Protein changes in the human dentate gyrus in semantic dementia

Semantic dementia is a form of frontotemporal dementia marked by loss of word and object meaning and by severe degeneration of the temporal lobe. Its pathology is almost always FTLD-TDP type C, in which neurons of the hippocampal dentate gyrus carry round inclusions of the RNA-binding protein TDP-43. The dentate gyrus was laser-microdissected from post-mortem hippocampus of patients and of non-demented controls, and proteins were compared by label-free SWATH mass spectrometry.

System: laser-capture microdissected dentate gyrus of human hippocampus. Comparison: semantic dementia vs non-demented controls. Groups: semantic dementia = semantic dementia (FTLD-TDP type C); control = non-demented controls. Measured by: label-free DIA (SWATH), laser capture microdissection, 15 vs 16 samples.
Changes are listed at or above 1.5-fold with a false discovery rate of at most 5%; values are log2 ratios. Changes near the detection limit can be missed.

Of 4904 proteins tested, 25 were higher and 7 lower in “semantic dementia” than in “control”.

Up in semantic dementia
gene	protein	log2_fold_change	consistent_replicates
CD44	CD44 antigen	+1.4	13/15
SQSTM1	Sequestosome-1	+1.1	13/15
ENTPD2	Ectonucleoside triphosphate diphosphohydrolase 2	+1.1	13/15
TNC	Tenascin	+1.1	14/15
GFAP	Glial fibrillary acidic protein	+1.0	13/15
VCAN	Versican core protein	+0.9	13/15
SLC15A2	Solute carrier family 15 member 2	+0.9	9/9
PADI2	Protein-arginine deiminase type-2	+0.9	13/15
ITPKB	Inositol-trisphosphate 3-kinase B	+0.9	14/15
FABP5	Fatty acid-binding protein 5	+0.8	14/15
TPPP3	Tubulin polymerization-promoting protein family member 3	+0.8	14/15
PLSCR4	Phospholipid scramblase 4	+0.8	14/15
HSPB1	Heat shock protein beta-1	+0.8	14/15
GPR37L1	G-protein coupled receptor 37-like 1	+0.7	14/15
TJP2	Tight junction protein 2	+0.7	12/15
CFDP1	Craniofacial development protein 1	+0.7	14/15
SLC44A2	Choline transporter-like protein 2	+0.7	14/15
ICAM1	Intercellular adhesion molecule 1	+0.7	14/15
PLEC	Plectin	+0.6	13/15
EPPK1/PLEC	Epiplakin	+0.6	13/15
GNA13	Guanine nucleotide-binding protein subunit alpha-13	+0.6	14/15
AKR7A3	Aldo-keto reductase family 7 member A3	+0.6	14/15
JAM2	Junctional adhesion molecule B	+0.6	14/15
CSRP1	Cysteine and glycine-rich protein 1	+0.6	14/15
PLXNB1	Plexin-B1	+0.6	14/15

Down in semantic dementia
gene	protein	log2_fold_change	consistent_replicates
GAS7	Growth arrest-specific protein 7	-0.9	13/15
P4HTM	Transmembrane prolyl 4-hydroxylase	-0.9	9/10
XPC	DNA repair protein complementing XP-C cells	-0.8	12/13
PLBD2	Putative phospholipase B-like 2	-0.7	15/15
ARSB	Arylsulfatase B	-0.7	15/15
FUCA1	Tissue alpha-L-fucosidase	-0.7	13/15
SCN8A	Sodium channel protein type 8 subunit alpha	-0.7	8/8

Many of the proteins higher in semantic dementia are classic markers of reactive astrocytes and glial scarring, including GFAP, CD44, tenascin-C and versican, together with the stress and autophagy proteins HSPB1 and SQSTM1. Some of the difference may therefore reflect a shift in cell composition toward activated glia rather than changes within neurons. Several lysosomal hydrolases (ARSB, FUCA1, PLBD2) are lower in patients.